PF3D7_0520000 (40S ribosomal protein S9, putative), Plasmodium falciparum

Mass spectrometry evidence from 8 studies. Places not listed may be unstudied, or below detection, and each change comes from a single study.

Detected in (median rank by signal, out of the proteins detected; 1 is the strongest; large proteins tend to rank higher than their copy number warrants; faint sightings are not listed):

gametocytes	#26 of 4300 (1 study)
asexual blood stage (Plasmodium falciparum with Homo sapiens)	#48 of 5900 (1 study)
cultured cells	#71 of 3500 (3 studies, 28 to 91)
cultured cells (Plasmodium falciparum with Homo sapiens)	#97 of 2500 (1 study)
stage V gametocytes	#200 of 2300 (1 study)

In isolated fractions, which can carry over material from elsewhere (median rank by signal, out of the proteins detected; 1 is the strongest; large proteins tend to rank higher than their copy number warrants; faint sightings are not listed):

gametocytes, 35-45% sucrose fraction	#240 of 1700 (1 study)
gametocytes, 25-35% sucrose fraction	#280 of 1600 (1 study)
gametocytes, 45-60% sucrose fraction	#320 of 1700 (1 study)

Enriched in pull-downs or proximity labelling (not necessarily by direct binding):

streptavidin pull-downs from Plasmodium falciparum NF54 gametocytes; Md1-TurboID with biotin vs untagged wild type: 2.2x (n=3)